Proteins in crude synaptosomes from mouse hippocampus (1 to 303 of 3038)

Crude synaptosomes, the resealed nerve terminals that pellet from a brain homogenate, were isolated from the hippocampus of mice. The pooled material comes from wild-type mice, from APP transgenic mice that model Alzheimer's disease amyloid pathology, and from APP transgenic mice given KYL for 3–4 weeks. KYL is a peptide that blocks the EphA4 receptor, which the study links to astrocyte-driven loss of excitatory synapses.

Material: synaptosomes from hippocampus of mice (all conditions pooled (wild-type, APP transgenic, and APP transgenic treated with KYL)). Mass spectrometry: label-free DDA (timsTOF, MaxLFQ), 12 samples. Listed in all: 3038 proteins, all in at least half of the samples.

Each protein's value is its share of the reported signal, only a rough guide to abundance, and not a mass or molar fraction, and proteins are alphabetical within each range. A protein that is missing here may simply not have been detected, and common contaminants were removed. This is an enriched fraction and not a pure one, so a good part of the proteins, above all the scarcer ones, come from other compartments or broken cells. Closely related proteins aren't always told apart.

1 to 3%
gene	name	annotated in
Actb	Actin, cytoplasmic 1	cytoplasm and cytoskeleton
Atp1a3	Sodium/potassium-transporting ATPase subunit alpha-3	cell membrane
Atp5f1b	ATP synthase F(1) complex catalytic subunit beta, mitochondrial	mitochondrion

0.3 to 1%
gene	protein name	annotated in
Aco2	Aconitate hydratase, mitochondrial	mitochondrion
Aldoa	Fructose-bisphosphate aldolase A	cytoplasm and myofibril
App	Amyloid-beta precursor protein	cell membrane and membrane
Atp1b1	Sodium/potassium-transporting ATPase subunit beta-1	cell membrane and apical cell membrane
Atp2b2	Plasma membrane calcium-transporting ATPase 2	cell membrane and apical cell membrane
Atp5f1a	ATP synthase F(1) complex subunit alpha, mitochondrial	mitochondrion and cell membrane
Atp5me	ATP synthase F(0) complex subunit e, mitochondrial	mitochondrion
Atp5pd	ATP synthase peripheral stalk subunit d, mitochondrial	mitochondrion
Atp5pf	ATP synthase peripheral stalk subunit F6, mitochondrial	mitochondrion
Basp1	Brain acid soluble protein 1	cell membrane and cell projection
Calm1	Calmodulin-1	cytoplasm and cytoskeleton
Camk2b	Calcium/calmodulin-dependent protein kinase type II subunit beta	cytoplasm and cytoskeleton
Cend1	Cell cycle exit and neuronal differentiation protein 1	membrane
Cisd1	CDGSH iron-sulfur domain-containing protein 1	mitochondrion
Ckb	Creatine kinase B-type	cytoplasm and cytosol
Cox5a	Cytochrome c oxidase subunit 5A, mitochondrial	mitochondrion
Cox5b	Cytochrome c oxidase subunit 5B, mitochondrial	mitochondrion
Cs	Citrate synthase, mitochondrial	mitochondrion
Dpysl2	Dihydropyrimidinase-related protein 2	cytoplasm and cytosol
Gapdh	Glyceraldehyde-3-phosphate dehydrogenase	cytoplasm and cytosol
Glud1	Glutamate dehydrogenase 1, mitochondrial	mitochondrion and endoplasmic reticulum
Gnao1	Guanine nucleotide-binding protein G(o) subunit alpha	cell membrane and membrane
Gnb1	Guanine nucleotide-binding protein G(I)/G(S)/G(T) subunit beta-1	
Gprin1	G protein-regulated inducer of neurite outgrowth 1	cell membrane and cell projection
Hk1	Hexokinase-1	mitochondrion and cytoplasm
Hspa8	Heat shock cognate 71 kDa protein	cytoplasm and melanosome
Hspe1	10 kDa heat shock protein, mitochondrial	mitochondrion
Mbp	Myelin basic protein	myelin membrane and cytoplasm
Mdh2	Malate dehydrogenase, mitochondrial	mitochondrion
Mtatp8	ATP synthase F(0) complex subunit 8	mitochondrion
Ndufa4	Cytochrome c oxidase subunit NDUFA4	mitochondrion
Nsf	Vesicle-fusing ATPase	cytoplasm
Pdhb	Pyruvate dehydrogenase E1 component subunit beta, mitochondrial	mitochondrion
Ppia	Peptidyl-prolyl cis-trans isomerase A	cytoplasm and secreted
Rab3a	Ras-related protein Rab-3A	cytoplasm and cytosol
Slc1a2	Excitatory amino acid transporter 2	cell membrane
Slc25a4	ADP/ATP translocase 1	mitochondrion and membrane
Stx1b	Syntaxin-1B	membrane
Syn1	Synapsin-1	synapse and Golgi
Syp	Synaptophysin	cytoplasmic vesicle and secretory vesicle
Thy1	Thy-1 membrane glycoprotein	cell membrane
Tuba1c	Tubulin alpha-1C chain	cytoplasm and cytoskeleton
Tubb2a	Tubulin beta-2A chain	cytoplasm and cytoskeleton
Tubb4a	Tubulin beta-4A chain	cytoplasm and cytoskeleton
Uqcrb	Cytochrome b-c1 complex subunit 7	mitochondrion
Uqcrc1	Cytochrome b-c1 complex subunit 1, mitochondrial	mitochondrion
Vdac1	Non-selective voltage-gated ion channel VDAC1	mitochondrion and cell membrane
Vdac2	Non-selective voltage-gated ion channel VDAC2	mitochondrion and membrane
Ywhaz	14-3-3 protein zeta/delta	cytoplasm and melanosome

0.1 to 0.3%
symbol	protein	annotated in
Acat1	Acetyl-CoA acetyltransferase, mitochondrial	mitochondrion
Agk	Acylglycerol kinase, mitochondrial	mitochondrion
Ak3	GTP:AMP phosphotransferase AK3, mitochondrial	mitochondrion
Aldoc	Fructose-bisphosphate aldolase C	
Apoe	Apolipoprotein E	secreted and extracellular space
Apoo	MICOS complex subunit Mic26	mitochondrion and endoplasmic reticulum
Atp1a1	Sodium/potassium-transporting ATPase subunit alpha-1	cell membrane and basolateral cell membrane
Atp1a2	Sodium/potassium-transporting ATPase subunit alpha-2	membrane and cell membrane
Atp2b1	Plasma membrane calcium-transporting ATPase 1	cell membrane and basolateral cell membrane
Atp5f1c	ATP synthase F(1) complex subunit gamma, mitochondrial	mitochondrion
Atp5f1d	ATP synthase F(1) complex subunit delta, mitochondrial	mitochondrion
Atp5mk	ATP synthase F(0) complex subunit k, mitochondrial	mitochondrion
Atp5pb	ATP synthase peripheral stalk subunit b, mitochondrial	mitochondrion
Atp5po	ATP synthase peripheral stalk subunit OSCP, mitochondrial	mitochondrion
Atp6v0a1	V-type proton ATPase 116 kDa subunit a 1	cytoplasmic vesicle and clathrin-coated vesicle membrane
Atp6v0d1	V-type proton ATPase subunit d 1	membrane and lysosome
Atp6v1a	V-type proton ATPase catalytic subunit A	cytoplasm and cytosol
Auh	Methylglutaconyl-CoA hydratase, mitochondrial	mitochondrion
Cacna2d1	Voltage-dependent calcium channel subunit alpha-2/delta-1	membrane and cell membrane
Cadm1	Cell adhesion molecule 1	cell membrane and synaptic cell membrane
Canx	Calnexin	endoplasmic reticulum and mitochondrion
Cd47	Leukocyte surface antigen CD47	
Cfl1	Cofilin-1	nucleus and cytoplasm
Chchd3	MICOS complex subunit Mic19	mitochondrion and cytoplasm
Ckmt1	Creatine kinase U-type, mitochondrial	mitochondrion
Cltc	Clathrin heavy chain 1	cytoplasmic vesicle membrane and membrane
Cnp	2',3'-cyclic-nucleotide 3'-phosphodiesterase	membrane and melanosome
Cntn1	Contactin-1	cell membrane
Cox4i1	Cytochrome c oxidase subunit 4 isoform 1, mitochondrial	mitochondrion
Cox7a2	Cytochrome c oxidase subunit 7A2, mitochondrial	mitochondrion
Cyc1	Cytochrome c1, heme protein, mitochondrial	mitochondrion
Cycs	Cytochrome c, somatic	mitochondrion
Dld	Dihydrolipoyl dehydrogenase, mitochondrial	mitochondrion and nucleus
Dnajc5	DnaJ homolog subfamily C member 5	cytoplasm and cytosol
Dnm1	Dynamin-1	cell membrane and membrane
Dpysl3	Dihydropyrimidinase-related protein 3	cytoplasm and cell projection
Dynll2	Dynein light chain 2, cytoplasmic	cytoplasm and cytoskeleton
Echs1	Enoyl-CoA hydratase, mitochondrial	mitochondrion
Eno1	Alpha-enolase	cytoplasm and cell membrane
Eno2	Gamma-enolase	cytoplasm and cell membrane
Gap43	Neuromodulin	cell membrane and cell projection
Gatd3	Glutamine amidotransferase-like class 1 domain-containing protein 3, mitochondrial	mitochondrion
Gls	Glutaminase kidney isoform, mitochondrial	mitochondrion and cytoplasm
Glul	Glutamine synthetase	cytoplasm and cytosol
Gnaq	Guanine nucleotide-binding protein G(q) subunit alpha	cell membrane and Golgi
Gnb2	Guanine nucleotide-binding protein G(I)/G(S)/G(T) subunit beta-2	cytoplasm and perinuclear region
Gng2	Guanine nucleotide-binding protein G(I)/G(S)/G(O) subunit gamma-2	cell membrane
Got2	Aspartate aminotransferase, mitochondrial	mitochondrion and cell membrane
Gpd2	Glycerol-3-phosphate dehydrogenase, mitochondrial	mitochondrion
Gpm6a	Neuronal membrane glycoprotein M6-a	cell membrane and cell projection
Hba-a1	Alpha globin 1	
Hbb-bs	Beta-globin	
Hpca	Neuron-specific calcium-binding protein hippocalcin	cytoplasm and cytosol
Hsp90ab1	Heat shock protein HSP 90-beta	cytoplasm and melanosome
Hsp90b1	Endoplasmin	endoplasmic reticulum and sarcoplasmic reticulum lumen
Hspa5	Endoplasmic reticulum chaperone BiP	endoplasmic reticulum and melanosome
Hspa9	Stress-70 protein, mitochondrial	mitochondrion and nucleus
Hspd1	60 kDa heat shock protein, mitochondrial	mitochondrion
Idh3a	Isocitrate dehydrogenase [NAD] subunit alpha, mitochondrial	mitochondrion
Idh3b	Isocitrate dehydrogenase	
Immt	MICOS complex subunit Mic60	mitochondrion
Ldhb	L-lactate dehydrogenase B chain	cytoplasm and mitochondrion
Letm1	Mitochondrial proton/calcium exchanger protein	mitochondrion
Lsamp	Limbic system-associated membrane protein	cell membrane
Map2	Microtubule-associated protein 2	cytoplasm and cytoskeleton
Mdh1	Malate dehydrogenase, cytoplasmic	cytoplasm and cytosol
Mtco2	Cytochrome c oxidase subunit 2	mitochondrion
Napb	Beta-soluble NSF attachment protein	membrane
Ncam1	Neural cell adhesion molecule 1	
Ndrg2	Protein NDRG2	cytoplasm and perinuclear region
Ndufa10	NADH dehydrogenase [ubiquinone] 1 alpha subcomplex subunit 10, mitochondrial	mitochondrion
Ndufa2	NADH dehydrogenase [ubiquinone] 1 alpha subcomplex subunit 2	mitochondrion
Ndufa9	NADH dehydrogenase [ubiquinone] 1 alpha subcomplex subunit 9, mitochondrial	mitochondrion
Ndufb3	NADH dehydrogenase [ubiquinone] 1 beta subcomplex subunit 3	mitochondrion
Ndufb5	NADH dehydrogenase [ubiquinone] 1 beta subcomplex subunit 5, mitochondrial	mitochondrion
Ndufb7	NADH dehydrogenase [ubiquinone] 1 beta subcomplex subunit 7	mitochondrion
Ndufb8	NADH dehydrogenase [ubiquinone] 1 beta subcomplex subunit 8, mitochondrial	mitochondrion
Ndufb9	NADH dehydrogenase [ubiquinone] 1 beta subcomplex subunit 9	mitochondrion
Ndufc2	NADH dehydrogenase [ubiquinone] 1 subunit C2	mitochondrion
Ndufs1	NADH-ubiquinone oxidoreductase 75 kDa subunit, mitochondrial	mitochondrion
Ndufv1	NADH dehydrogenase [ubiquinone] flavoprotein 1, mitochondrial	mitochondrion
Ndufv2	NADH dehydrogenase [ubiquinone] flavoprotein 2, mitochondrial	mitochondrion
Nipsnap1	Protein NipSnap homolog 1	mitochondrion
Nptn	Neuroplastin	cell membrane and postsynaptic density
Ntm	Neurotrimin	cell membrane
Ogdhl	Oxoglutarate dehydrogenase (succinyl-transferring)	
Opcml	Opioid-binding protein/cell adhesion molecule-like	
Oxct1	Succinyl-CoA:3-ketoacid coenzyme A transferase 1, mitochondrial	mitochondrion
Pacsin1	Protein kinase C and casein kinase substrate in neurons protein 1	cytoplasm and cell projection
Pdha1	Pyruvate dehydrogenase E1 component subunit alpha, somatic form, mitochondrial	mitochondrion
Pgk1	Phosphoglycerate kinase 1	cytoplasm and cytosol
Phb1	Prohibitin 1	mitochondrion and nucleus
Phb2	Prohibitin-2	mitochondrion and cytoplasm
Pkm	Pyruvate kinase PKM	cytoplasm and nucleus
Plp1	Myelin proteolipid protein	cell membrane and myelin membrane
Ppp3ca	Protein phosphatase 3 catalytic subunit alpha	cytoplasm and cell membrane
Ppp3r1	Calcineurin subunit B type 1	cytoplasm and cytosol
Prdx5	Peroxiredoxin-5, mitochondrial	mitochondrion and cytoplasm
Prkca	Protein kinase C	
Ptprz1	Receptor-type tyrosine-protein phosphatase zeta	cell membrane and secreted
Rab11fip5	Rab11 family-interacting protein 5	
Rab1a	Ras-related protein Rab-1A	Golgi and endoplasmic reticulum
Rab2a	Ras-related protein Rab-2A	endoplasmic reticulum and melanosome
Rab3c	Ras-related protein Rab-3C	cell membrane
Rhob	Rho-related GTP-binding protein RhoB	late endosome membrane and cell membrane
Rpl23a	Large ribosomal subunit protein uL23	cytoplasm and nucleus
Rplp2	Large ribosomal subunit protein P2	
Rps27a	Ubiquitin-ribosomal protein eS31 fusion protein	cytoplasm and nucleus
Rtn4	Reticulon-4	endoplasmic reticulum and cell membrane
Scamp5	Secretory carrier-associated membrane protein 5	cell membrane and Golgi
Sdha	Succinate dehydrogenase [ubiquinone] flavoprotein subunit, mitochondrial	mitochondrion
Sdhb	Succinate dehydrogenase [ubiquinone] iron-sulfur subunit, mitochondrial	mitochondrion
Septin7	Septin	
Sfxn3	Sideroflexin-3	mitochondrion
Sh3gl2	Endophilin-A1	cytoplasm and membrane
Slc12a5	Solute carrier family 12 member 5	cell membrane and cell projection
Slc17a7	Vesicular glutamate transporter 1	cytoplasmic vesicle and secretory vesicle
Slc25a12	Electrogenic aspartate/glutamate antiporter SLC25A12, mitochondrial	mitochondrion
Slc25a3	Solute carrier family 25 member 3	mitochondrion
Slc25a5	ADP/ATP translocase 2	mitochondrion and membrane
Slc3a2	Amino acid transporter heavy chain SLC3A2	apical cell membrane and cell membrane
Slc6a1	Sodium- and chloride-dependent GABA transporter 1	cell membrane and presynapse
Slc8a2	Sodium/calcium exchanger 2	cell membrane and basolateral cell membrane
Snap25	Synaptosomal-associated protein 25	cytoplasm and perinuclear region
Snca	Alpha-synuclein	cytoplasm and membrane
Sncb	Beta-synuclein	cytoplasm
Sod2	Superoxide dismutase [Mn], mitochondrial	mitochondrion
Sptan1	Spectrin alpha chain, non-erythrocytic 1	
Sptbn1	Spectrin beta chain, non-erythrocytic 1	cytoplasm and cytoskeleton
Stx1a	Syntaxin-1A	cytoplasmic vesicle and secretory vesicle
Stxbp1	Syntaxin-binding protein 1	cytoplasm and cytosol
Syn2	Synapsin-2	synapse
Syt1	Synaptotagmin-1	cytoplasmic vesicle and secretory vesicle membrane
Tmsb4x	Thymosin beta-4	cytoplasm and cytoskeleton
Tuba4a	Tubulin alpha-4A chain	cytoplasm and cytoskeleton
Tubb5	Tubulin beta-5 chain	cytoplasm and cytoskeleton
Uqcrc2	Cytochrome b-c1 complex subunit 2, mitochondrial	mitochondrion
Uqcrfs1	Cytochrome b-c1 complex subunit Rieske, mitochondrial	mitochondrion
Vamp2	Vesicle-associated membrane protein 2	cytoplasmic vesicle and secretory vesicle
Vsnl1	Visinin-like protein 1	
Xk	Endoplasmic reticulum membrane adapter protein XK	endoplasmic reticulum
Ywhae	14-3-3 protein epsilon	nucleus and cytoplasm
Ywhag	14-3-3 protein gamma	cytoplasm and cytosol

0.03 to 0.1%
symbol	name	annotated in
Abi1	Abl interactor 1	cytoplasm and nucleus
Acot13	Acyl-coenzyme A thioesterase 13	cytoplasm and cytosol
Actr2	Actin-related protein 2	cytoplasm and cytoskeleton
Afg3l2	Mitochondrial inner membrane m-AAA protease component AFG3L2	mitochondrion
Ahcyl1	S-adenosylhomocysteine hydrolase-like protein 1	endoplasmic reticulum and cytoplasm
Alcam	CD166 antigen	cell membrane and cell projection
Aldh5a1	Succinate-semialdehyde dehydrogenase, mitochondrial	mitochondrion
Ank2	Ankyrin-2	cytoplasm and cytoskeleton
Ap2b1	AP-2 complex subunit beta	cell membrane and membrane
Arf3	ADP-ribosylation factor 3	Golgi and cytoplasm
Asap1	Arf-GAP with SH3 domain, ANK repeat and PH domain-containing protein 1	cytoplasm and membrane
Atad3a	ATPase family AAA domain-containing protein 3A	mitochondrion
Atp1b2	Sodium/potassium-transporting ATPase subunit beta-2	cell membrane
Atp2a2	Sarcoplasmic/endoplasmic reticulum calcium ATPase 2	endoplasmic reticulum and sarcoplasmic reticulum membrane
Atp5mf	ATP synthase F(0) complex subunit f, mitochondrial	mitochondrion
Atp6v1b2	V-type proton ATPase subunit B, brain isoform	apical cell membrane and melanosome
Atp6v1c1	V-type proton ATPase subunit C 1	cytoplasmic vesicle and secretory vesicle
Atp6v1e1	V-type proton ATPase subunit E 1	apical cell membrane and cytoplasmic vesicle
C1qbp	Complement component 1 Q subcomponent-binding protein, mitochondrial	
Calr	Calreticulin	endoplasmic reticulum and cytoplasm
Chchd6	MICOS complex subunit Mic25	mitochondrion
Commd7	COMM domain-containing protein 7	cytoplasmic vesicle
Cox7a2l	Cytochrome c oxidase subunit 7A2-like, mitochondrial	mitochondrion
Cpne6	Copine-6	cytoplasm and cell membrane
Csrp1	Cysteine and glycine-rich protein 1	nucleus
Ctnnb1	Catenin beta-1	cytoplasm and nucleus
Ctsd	Cathepsin D	lysosome and melanosome
Dlat	Dihydrolipoyllysine-residue acetyltransferase component of pyruvate dehydrogenase complex, mitochondrial	mitochondrion
Dlg3	Disks large homolog 3	
Dlg4	Disks large homolog 4	cell membrane and postsynaptic density
Dlst	Dihydrolipoyllysine-residue succinyltransferase component of 2-oxoglutarate dehydrogenase complex, mitochondrial	mitochondrion and nucleus
Eef1a1	Elongation factor 1-alpha 1	cytoplasm and nucleus
Eef1a2	Elongation factor 1-alpha 2	endoplasmic reticulum
Fh	Fumarate hydratase, mitochondrial	mitochondrion and cytoplasm
Fkbp1a	Peptidyl-prolyl cis-trans isomerase FKBP1A	cytoplasm and cytosol
Gda	Guanine deaminase	
Gdap1	Ganglioside-induced differentiation-associated protein 1	mitochondrion and cytoplasm
Gfap	Glial fibrillary acidic protein	cytoplasm
Gm49601	Septin	
Gng7	Guanine nucleotide-binding protein G(I)/G(S)/G(O) subunit gamma-7	cell membrane
Got1	Aspartate aminotransferase, cytoplasmic	cytoplasm
Gpm6b	Neuronal membrane glycoprotein M6-b	membrane and cell membrane
Gria2	Glutamate receptor 2	cell membrane and postsynaptic cell membrane
Gstp1	Glutathione S-transferase P 1	cytoplasm and mitochondrion
H1-3	Histone H1.3	nucleus and chromosome
Hras	GTPase HRas	cell membrane and Golgi
Hsp90aa1	Heat shock protein HSP 90-alpha	nucleus and cytoplasm
Ldha	L-lactate dehydrogenase A chain	cytoplasm
Map1b	Microtubule-associated protein 1B	cytoplasm and cytoskeleton
Map6	Microtubule-associated protein 6	cytoplasm and cytoskeleton
Mapk1	Mitogen-activated protein kinase 1	cytoplasm and cytoskeleton
Mog	Myelin-oligodendrocyte glycoprotein	membrane
Napg	Gamma-soluble NSF attachment protein	membrane and Golgi
Ncald	Neurocalcin-delta	
Ndufa13	NADH dehydrogenase [ubiquinone] 1 alpha subcomplex subunit 13	mitochondrion and nucleus
Ndufa7	NADH dehydrogenase [ubiquinone] 1 alpha subcomplex subunit 7	mitochondrion
Ndufa8	NADH dehydrogenase [ubiquinone] 1 alpha subcomplex subunit 8	mitochondrion
Ndufs2	NADH dehydrogenase [ubiquinone] iron-sulfur protein 2, mitochondrial	mitochondrion
Ndufs3	NADH dehydrogenase [ubiquinone] iron-sulfur protein 3, mitochondrial	mitochondrion
Ndufs4	NADH dehydrogenase [ubiquinone] iron-sulfur protein 4, mitochondrial	mitochondrion
Ndufs6	NADH dehydrogenase [ubiquinone] iron-sulfur protein 6, mitochondrial	mitochondrion
Ndufs7	NADH dehydrogenase [ubiquinone] iron-sulfur protein 7, mitochondrial	mitochondrion
Omg	Oligodendrocyte-myelin glycoprotein	cell membrane
Opa1	Dynamin-like GTPase OPA1, mitochondrial	mitochondrion
Pcdh1	Protocadherin 1	
Pdhx	Pyruvate dehydrogenase protein X component, mitochondrial	mitochondrion
Pdia3	Protein disulfide-isomerase A3	endoplasmic reticulum and melanosome
Pgam1	Phosphoglycerate mutase 1	
Prdx1	Peroxiredoxin-1	cytoplasm
Prdx3	Thioredoxin-dependent peroxide reductase, mitochondrial	mitochondrion and cytoplasm
Prdx6	Peroxiredoxin-6	cytoplasm and lysosome
Qdpr	Dihydropteridine reductase	
Rab11b	Ras-related protein Rab-11B	recycling endosome membrane and cytoplasmic vesicle
Rab14	Ras-related protein Rab-14	recycling endosome and early endosome membrane
Rab7a	Ras-related protein Rab-7a	cytoplasmic vesicle and phagosome membrane
Rac1	Ras-related C3 botulinum toxin substrate 1	cell membrane and melanosome
Rap2a	Ras-related protein Rap-2a	midbody and cell projection
Reep5	Receptor expression-enhancing protein	
Rps8	Small ribosomal subunit protein eS8	cytoplasm and membrane
Septin11	Septin-11	cytoplasm and cytoskeleton
Septin3	Neuronal-specific septin-3	cytoplasm and cytoskeleton
Sfxn5	Sideroflexin-5	mitochondrion
Sirpa	Tyrosine-protein phosphatase non-receptor type substrate 1	membrane
Slc1a3	Excitatory amino acid transporter 1	cell membrane
Slc25a22	Mitochondrial glutamate carrier 1	mitochondrion
Sod1	Superoxide dismutase [Cu-Zn]	cytoplasm and nucleus
Sucla2	Succinate--CoA ligase [ADP-forming] subunit beta, mitochondrial	mitochondrion
Suclg1	Succinate--CoA ligase [ADP/GDP-forming] subunit alpha, mitochondrial	mitochondrion
Sv2a	Synaptic vesicle glycoprotein 2A	presynapse and cytoplasmic vesicle
Syngap1	Ras/Rap GTPase-activating protein SynGAP	membrane and synapse
Syngr1	Synaptogyrin-1	cytoplasmic vesicle and secretory vesicle
Syngr3	Synaptogyrin-3	cytoplasmic vesicle and secretory vesicle
Tagln3	Transgelin-3	
Timm9	Mitochondrial import inner membrane translocase subunit Tim9	mitochondrion
Tnr	Tenascin-R	secreted and extracellular space
Tomm70	Mitochondrial import receptor subunit TOM70	mitochondrion
Tpi1	Triosephosphate isomerase	cytoplasm
Tppp	Tubulin polymerization-promoting protein	Golgi and cytoplasm
Tufm	Elongation factor Tu, mitochondrial	mitochondrion
Txn	Thioredoxin	nucleus and cytoplasm
Ubac2	Ubiquitin-associated domain-containing protein 2	endoplasmic reticulum
Uchl1	Ubiquitin carboxyl-terminal hydrolase isozyme L1	cytoplasm and endoplasmic reticulum
Vapa	Vesicle-associated membrane protein-associated protein A	endoplasmic reticulum and cell membrane
Vdac3	Non-selective voltage-gated ion channel VDAC3	mitochondrion and membrane
Wasf1	Actin-binding protein WASF1	cytoplasm and cytoskeleton
Ywhab	14-3-3 protein beta/alpha	cytoplasm and melanosome
Ywhah	14-3-3 protein eta	cytoplasm
Ywhaq	14-3-3 protein theta	cytoplasm

Alongside presynaptic proteins such as synapsin-1, synaptophysin, Rab3a and syntaxin-1B, the top ranks hold many mitochondrial respiratory-chain and ATP synthase subunits. This fits a crude fraction that traps synaptic and non-synaptic mitochondria. Myelin basic protein and the astrocytic glutamate transporter Slc1a2 rank above all of these synaptic markers, showing that glial membranes are carried along in quantity. Values are each protein's share of the total signal, not absolute amounts.